pclob (Piccolo presynaptic cytomatrix protein b) in Danio rerio

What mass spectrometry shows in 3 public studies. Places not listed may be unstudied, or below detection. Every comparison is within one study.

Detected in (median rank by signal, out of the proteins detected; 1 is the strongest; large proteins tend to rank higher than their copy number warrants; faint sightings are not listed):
heart — rank 330 of 1200 (1 study)
larval trunk — rank 2400 of 5700 (1 study)
larva — rank 3300 of 6000 (1 study)